## NELL2 (Protein kinase C-binding protein NELL2), Macaca mulatta

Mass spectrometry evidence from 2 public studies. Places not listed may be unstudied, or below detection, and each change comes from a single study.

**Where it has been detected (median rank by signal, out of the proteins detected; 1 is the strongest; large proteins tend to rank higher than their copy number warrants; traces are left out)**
cerebrospinal fluid	no. 60 of 750 (1 study)
hippocampus	no. 2800 of 5800 (1 study)
frontal pole	no. 3300 of 6000 (1 study)
supramarginal gyrus	no. 3600 of 6200 (1 study)
superior temporal gyrus	no. 3600 of 6000 (1 study)